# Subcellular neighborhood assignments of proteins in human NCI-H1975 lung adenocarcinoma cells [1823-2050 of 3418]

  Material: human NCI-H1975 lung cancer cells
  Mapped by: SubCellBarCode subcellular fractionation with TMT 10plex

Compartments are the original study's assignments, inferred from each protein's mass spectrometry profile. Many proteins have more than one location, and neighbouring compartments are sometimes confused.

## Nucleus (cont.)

| Gene | Note |
| --- | --- |
| INTS4 |  |
| INTS5 |  |
| INTS6L |  |
| INTS8 |  |
| INTS9 |  |
| IQCC |  |
| IQCE | UniProt's location: cell projection and cilium membrane |
| IRF2 |  |
| IRF2BP1 |  |
| IRF2BP2 |  |
| IRF2BPL |  |
| IRS1 |  |
| IRX3 |  |
| IRX5 |  |
| ISCU |  |
| ISG20L2 |  |
| ITGB3BP |  |
| ITSN1 |  |
| IWS1 |  |
| IZUMO1 | UniProt's location: cell membrane and cytoplasmic vesicle |
| JADE1 |  |
| JADE3 |  |
| JAK3 | UniProt's location: endomembrane system and cytoplasm |
| JAKMIP1 | UniProt's location: cytoplasm and cytoskeleton |
| JARID2 |  |
| JCAD | UniProt's location: cell junction and adherens junction |
| JMJD1C |  |
| JMJD6 |  |
| JRK |  |
| JUN |  |
| JUNB |  |
| JUND |  |
| KAT2A |  |
| KAT2B |  |
| KAT5 |  |
| KAT6A |  |
| KAT6B |  |
| KAT7 |  |
| KAT8 |  |
| KCTD1 |  |
| KCTD15 |  |
| KCTD18 |  |
| KDELC1 |  |
| KDM1A |  |
| KDM2A |  |
| KDM2B |  |
| KDM3A |  |
| KDM3B |  |
| KDM4A |  |
| KDM4B |  |
| KDM4C |  |
| KDM4D |  |
| KDM5B |  |
| KDM5C |  |
| KDM6B |  |
| KHDC4 |  |
| KHDRBS1 |  |
| KHDRBS3 |  |
| KHSRP |  |
| KIAA1211 |  |
| KIF12 | UniProt's location: cytoplasm and cytoskeleton |
| KIF16B | UniProt's location: cytoplasm and cytoskeleton |
| KIF18A |  |
| KIF20A | UniProt's location: Golgi and cytoplasm |
| KIF20B |  |
| KIF2A | UniProt's location: cytoplasm and cytoskeleton |
| KIF2C |  |
| KIF4A |  |
| KIFC1 |  |
| KIN |  |
| KLF10 |  |
| KLF13 |  |
| KLF16 |  |
| KLF2 |  |
| KLF3 |  |
| KLF5 |  |
| KLF6 |  |
| KLF7 |  |
| KLF9 |  |
| KLHL12 | UniProt's location: cytoplasmic vesicle and copii-coated vesicle |
| KLHL29 |  |
| KLHL7 |  |
| KMT2A |  |
| KMT2B |  |
| KMT2C |  |
| KMT2D |  |
| KMT2E |  |
| KMT5A |  |
| KMT5B |  |
| KMT5C |  |
| KNL1 |  |
| KRI1 |  |
| KRR1 |  |
| L3MBTL2 |  |
| L3MBTL3 |  |
| LAD1 | UniProt's location: secreted and extracellular space |
| LAMC3 | UniProt's location: secreted and extracellular space |
| LARP1 | UniProt's location: cytoplasm and cytoplasmic granule |
| LARP1B |  |
| LARP4 | UniProt's location: cytoplasm and stress granule |
| LARP4B | UniProt's location: cytoplasm and cytosol |
| LARP7 |  |
| LAS1L |  |
| LAT2 | UniProt's location: cell membrane |
| LCA5 | UniProt's location: cytoplasm and cytoskeleton |
| LCOR |  |
| LCORL |  |
| LDB1 |  |
| LDB3 | UniProt's location: cytoplasm and perinuclear region |
| LDHD | UniProt's location: mitochondrion |
| LEMD2 |  |
| LEMD3 |  |
| LENG1 |  |
| LENG8 |  |
| LEO1 |  |
| LGMN | UniProt's location: lysosome |
| LHX1 |  |
| LIG1 |  |
| LIG3 |  |
| LIG4 |  |
| LIMCH1 | UniProt's location: cytoplasm and cytoskeleton |
| LIN37 |  |
| LIN52 |  |
| LIN54 |  |
| LIN9 |  |
| LLPH |  |
| LMNB1 |  |
| LMNB2 |  |
| LOXL2 |  |
| LRIF1 |  |
| LRP2 | UniProt's location: apical cell membrane and endosome lumen |
| LRPAP1 | UniProt's location: rough endoplasmic reticulum lumen and endoplasmic reticulum |
| LRR1 |  |
| LRRC41 |  |
| LRRC42 |  |
| LRWD1 |  |
| LSM11 |  |
| LSM14B | UniProt's location: cytoplasm and cytoplasmic ribonucleoprotein granule |
| LSM2 |  |
| LSM4 |  |
| LSM6 |  |
| LTBP3 | UniProt's location: secreted and extracellular space |
| LUC7L |  |
| LUC7L3 |  |
| LUZP1 |  |
| LY96 | UniProt's location: secreted and extracellular space |
| LYAR |  |
| LYRM4 |  |
| MAD1L1 |  |
| MAD2L1BP |  |
| MAFG |  |
| MAGEH1 |  |
| MAK16 |  |
| MAML1 |  |
| MAML2 |  |
| MAMLD1 |  |
| MANBA | UniProt's location: lysosome |
| MANF | UniProt's location: secreted and endoplasmic reticulum |
| MAP1A | UniProt's location: cytoplasm and cytoskeleton |
| MAP4K4 | UniProt's location: cytoplasm |
| MAP6 | UniProt's location: cytoplasm and cytoskeleton |
| MAP7 | UniProt's location: cytoplasm and perinuclear region |
| MAP7D1 | UniProt's location: cytoplasm and cytoskeleton |
| MAP7D2 | UniProt's location: cytoplasm and cytoskeleton |
| MAP7D3 | UniProt's location: cytoplasm and cytoskeleton |
| MAP9 | UniProt's location: cytoplasm and cytoskeleton |
| MAPK8IP1 |  |
| MARF1 | UniProt's location: peroxisome |
| MASP1 | UniProt's location: secreted |
| MASTL |  |
| MATR3 |  |
| MAU2 |  |
| MAX |  |
| MAZ |  |
| MBD1 |  |
| MBD3 |  |
| MBD4 |  |
| MBD6 |  |
| MBIP |  |
| MBNL1 |  |
| MBNL2 |  |
| MCEE | UniProt's location: mitochondrion |
| MCM10 |  |
| MCM2 |  |
| MCM3 |  |
| MCM3AP |  |
| MCM4 |  |
| MCM5 |  |
| MCM6 |  |
| MCM7 |  |
| MCM9 |  |
| MDK | UniProt's location: secreted |
| MDM2 |  |
| MDN1 |  |
| ME2 | UniProt's location: mitochondrion |
| MEAF6 |  |
| MECOM |  |
| MECP2 |  |
| MED1 |  |
| MED10 |  |
| MED12 |  |
| MED13 |  |
| MED13L |  |
| MED14 |  |
| MED15 |  |
| MED16 |  |
| MED21 |  |
| MED22 |  |
| MED23 |  |
| MED24 |  |
| MED27 |  |
| MED30 |  |
| MED31 |  |
| MED4 |  |
| MED6 |  |
| MED7 |  |
| MED8 |  |
| MEF2A |  |
| MEF2C |  |
| MEF2D |  |
| MEIS2 |  |
| MEN1 |  |
| MEPCE |  |
| MESD | UniProt's location: endoplasmic reticulum |
| METTL1 |  |
| METTL14 |  |
| METTL16 |  |
| METTL18 |  |